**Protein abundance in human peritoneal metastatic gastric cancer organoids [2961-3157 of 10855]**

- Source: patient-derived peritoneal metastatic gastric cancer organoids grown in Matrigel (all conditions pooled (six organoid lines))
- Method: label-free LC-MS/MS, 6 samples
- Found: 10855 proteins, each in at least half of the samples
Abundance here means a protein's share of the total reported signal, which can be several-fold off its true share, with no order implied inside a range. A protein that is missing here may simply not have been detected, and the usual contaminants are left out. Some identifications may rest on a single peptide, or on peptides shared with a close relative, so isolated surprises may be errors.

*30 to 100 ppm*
Symbol	Description
A1BG	Alpha-1B-glycoprotein
ACAP2	Arf-GAP with coiled-coil, ANK repeat and PH domain-containing protein 2
ACP6	Lysophosphatidic acid phosphatase type 6
ADISSP	Adipose-secreted signaling protein
ADK	Adenosine kinase
ANXA6	Annexin A6
AP1M1	AP-1 complex subunit mu-1
AP3S1	AP-3 complex subunit sigma-1
ARAF	Serine/threonine-protein kinase A-Raf
ARFGEF2	Brefeldin A-inhibited guanine nucleotide-exchange protein 2
ARFIP2	Arfaptin-2
ARHGAP8	Rho GTPase-activating protein 8
ARHGEF7	Rho guanine nucleotide exchange factor 7
ARRDC1	Arrestin domain-containing protein 1
ASMTL	Probable bifunctional dTTP/UTP pyrophosphatase/methyltransferase protein
ATL2	Atlastin-2
ATP6V1D	V-type proton ATPase subunit D
ATP6V1H	V-type proton ATPase subunit H
BAZ2A	Bromodomain adjacent to zinc finger domain protein 2A
BCKDHA	2-oxoisovalerate dehydrogenase subunit alpha, mitochondrial
BET1	BET1 homolog
BRCC3	Lys-63-specific deubiquitinase BRCC36
BRD9	Bromodomain-containing protein 9
BSCL2	Seipin
CCL20	C-C motif chemokine 20
CCNK	Cyclin-K
CDC42BPB	Serine/threonine-protein kinase MRCK beta
CDKN2AIP	CDKN2A-interacting protein
CDS2	Phosphatidate cytidylyltransferase 2
CEP131	Centrosomal protein of 131 kDa
CEP135	Centrosomal protein of 135 kDa
CHUK	Inhibitor of nuclear factor kappa-B kinase subunit alpha
CIAO1	Probable cytosolic iron-sulfur protein assembly protein CIAO1
CLN5	Bis(monoacylglycero)phosphate synthase CLN5
CLN6	Ceroid-lipofuscinosis neuronal protein 6
CLPTM1L	Lipid scramblase CLPTM1L
CMC1	COX assembly mitochondrial protein homolog
CNNM4	Metal transporter CNNM4
CNOT3	CCR4-NOT transcription complex subunit 3
COA6	Cytochrome c oxidase assembly factor 6 homolog
COA7	Cytochrome c oxidase assembly factor 7
COMTD1	Catechol O-methyltransferase domain-containing protein 1
COPG2	Coatomer subunit gamma-2
CPSF2	Cleavage and polyadenylation specificity factor subunit 2
CRABP2	Cellular retinoic acid-binding protein 2
CRELD2	Protein disulfide isomerase CRELD2
CRTAP	Cartilage-associated protein
CSNK2A2	Casein kinase II subunit alpha'
CTBS	Di-N-acetylchitobiase
CTSH	Pro-cathepsin H
CUL3	Cullin-3
DENND4C	DENN domain-containing protein 4C
DGAT1	Diacylglycerol O-acyltransferase 1
DHX16	Pre-mRNA-splicing factor ATP-dependent RNA helicase DHX16
DNAJC1	DnaJ homolog subfamily C member 1
DRAP1	Dr1-associated corepressor
DTX3L	E3 ubiquitin-protein ligase DTX3L
EARS2	Nondiscriminating glutamyl-tRNA synthetase EARS2, mitochondrial
EHHADH	Peroxisomal bifunctional enzyme
EIF2B2	Translation initiation factor eIF2B subunit beta
ELMOD2	ELMO domain-containing protein 2
ELP3	Elongator complex protein 3
EMC3	ER membrane protein complex subunit 3
ENDOD1	Endonuclease domain-containing 1 protein
ENOSF1	Mitochondrial enolase superfamily member 1
ERAL1	GTPase Era, mitochondrial
ESF1	ESF1 homolog
EXOSC3	Exosome complex component RRP40
EXOSC4	Exosome complex component RRP41
FAM3D	Protein FAM3D
FAT1	Protocadherin Fat 1
FOXK1	Forkhead box protein K1
GATB	Glutamyl-tRNA(Gln) amidotransferase subunit B, mitochondrial
GATM	Glycine amidinotransferase, mitochondrial
GFM2	Ribosome-releasing factor 2, mitochondrial
GM2A	Ganglioside GM2 activator
GMFB	Glia maturation factor beta
GNL2	Nucleolar GTP-binding protein 2
GSPT2	Eukaryotic peptide chain release factor GTP-binding subunit ERF3B
GTF2F2	General transcription factor IIF subunit 2
GUF1	Translation factor GUF1, mitochondrial
GYS1	Glycogen [starch] synthase, muscle
HARS2	Histidine--tRNA ligase, mitochondrial
HELLS	Lymphoid-specific helicase
IFI16	Gamma-interferon-inducible protein 16
ILK	Scaffold protein ILK
ITCH	E3 ubiquitin-protein ligase Itchy homolog
IWS1	Protein IWS1 homolog
KCMF1	E3 ubiquitin-protein ligase KCMF1
KDM5C	Lysine-specific demethylase 5C
KIAA0319L	Dyslexia-associated protein KIAA0319-like protein
KIF18B	Kinesin-like protein KIF18B
KIF2A	Kinesin-like protein KIF2A
KIF4A	Chromosome-associated kinesin KIF4A
KIF5C	Kinesin heavy chain isoform 5C
KMT2C	Histone-lysine N-methyltransferase 2C
KYNU	Kynureninase
LARS2	Leucine--tRNA ligase, mitochondrial
LCOR	Ligand-dependent corepressor
LIPA	Lysosomal acid lipase/cholesteryl ester hydrolase
LLPH	Protein LLP homolog
LMAN2L	VIP36-like protein
LYRM4	LYR motif-containing protein 4
MACF1	
MAD1L1	Mitotic spindle assembly checkpoint protein MAD1
MAFG	Transcription factor MafG
MECP2	Methyl-CpG-binding protein 2
MFSD10	Major facilitator superfamily domain-containing protein 10
MIEF1	
MORF4L2	Mortality factor 4-like protein 2
MOV10	Helicase MOV-10
MRGBP	MRG/MORF4L-binding protein
MRPL34	Large ribosomal subunit protein bL34m
MRPL51	Large ribosomal subunit protein mL51
MTOR	Serine/threonine-protein kinase mTOR
MYO1A	Unconventional myosin-Ia
MYO5C	Unconventional myosin-Vc
NAGA	Alpha-N-acetylgalactosaminidase
NAPRT	Nicotinate phosphoribosyltransferase
NCDN	Neurochondrin
NDC1	Nucleoporin NDC1
NECAP2	Adaptin ear-binding coat-associated protein 2
NELFB	Negative elongation factor B
NELFCD	Negative elongation factor C/D
NFKB2	Nuclear factor NF-kappa-B p100 subunit
NHSL3	NHS-like protein 3
NOPCHAP1	NOP protein chaperone 1
NOSIP	Nitric oxide synthase-interacting protein
NRAS	GTPase NRas
NT5C3B	7-methylguanosine phosphate-specific 5'-nucleotidase
NUP58	Nucleoporin p58/p45
OGT	UDP-N-acetylglucosamine--peptide N-acetylglucosaminyltransferase 110 kDa subunit
OSGEP	tRNA N6-adenosine threonylcarbamoyltransferase
PAN2	PAN2-PAN3 deadenylation complex catalytic subunit PAN2
PAPSS1	Bifunctional 3'-phosphoadenosine 5'-phosphosulfate synthase 1
PBXIP1	Pre-B-cell leukemia transcription factor-interacting protein 1
PCID2	PCI domain-containing protein 2
PGR	Progesterone receptor
PIGK	GPI-anchor transamidase
PKN2	Serine/threonine-protein kinase N2
PLSCR3	Phospholipid scramblase 3
PM20D2	Xaa-Arg dipeptidase
PNKD	Probable thioesterase PNKD
PPHLN1	Periphilin-1
PPP1R2	Protein phosphatase inhibitor 2
PRKACA	cAMP-dependent protein kinase catalytic subunit alpha
PRPF38A	Pre-mRNA-splicing factor 38A
QNG1	Queuosine 5'-phosphate N-glycosylase/hydrolase
RABGGTB	Geranylgeranyl transferase type-2 subunit beta
RAP2C	Ras-related protein Rap-2c
RBM15	RNA-binding protein 15
RBM19	Probable RNA-binding protein 19
RBM27	RNA-binding protein 27
REEP6	Receptor expression-enhancing protein 6
RIOX2	Ribosomal oxygenase 2
RNF20	E3 ubiquitin-protein ligase BRE1A
RNMT	mRNA cap guanine-N(7) methyltransferase
RPE	Ribulose-phosphate 3-epimerase
RPP38	Ribonuclease P protein subunit p38
RRAGC	Ras-related GTP-binding protein C
RRM1	Ribonucleoside-diphosphate reductase large subunit
SDHC	Succinate dehydrogenase cytochrome b560 subunit, mitochondrial
SEC24B	Protein transport protein Sec24B
SEPTIN8	Septin-8
SERF2	Small EDRK-rich factor 2
SF3B5	Splicing factor 3B subunit 5
SHMT1	Serine hydroxymethyltransferase, cytosolic
SIAE	Sialate O-acetylesterase
SLC16A3	Monocarboxylate transporter 4
SMAD5	Mothers against decapentaplegic homolog 5
SMARCD2	SWI/SNF-related matrix-associated actin-dependent regulator of chromatin subfamily D member 2
SMARCE1	SWI/SNF-related matrix-associated actin-dependent regulator of chromatin subfamily E member 1
SQLE	Squalene monooxygenase
SRPK1	SRSF protein kinase 1
SUPT5H	Transcription elongation factor SPT5
SURF1	Surfeit locus protein 1
TFB2M	Dimethyladenosine transferase 2, mitochondrial
THEM4	Acyl-coenzyme A thioesterase THEM4
TIMMDC1	Complex I assembly factor TIMMDC1, mitochondrial
TMC5	Transmembrane channel-like protein 5
TMEM160	Transmembrane protein 160
TMEM41A	Transmembrane protein 41A
TPRKB	EKC/KEOPS complex subunit TPRKB
TPX2	Targeting protein for Xklp2
TRIP10	Cdc42-interacting protein 4
TSPAN13	Tetraspanin-13
TSPAN3	Tetraspanin-3
UBA5	Ubiquitin-like modifier-activating enzyme 5
UBAP2	Ubiquitin-associated protein 2
UBE2A	Ubiquitin-conjugating enzyme E2 A
URI1	Unconventional prefoldin RPB5 interactor 1
UTP14A	U3 small nucleolar RNA-associated protein 14 homolog A
UTP15	U3 small nucleolar RNA-associated protein 15 homolog
VPS4A	Vacuolar protein sorting-associated protein 4A
WDR11	WD repeat-containing protein 11
YLPM1	YLP motif-containing protein 1
ZEB2	Zinc finger E-box-binding homeobox 2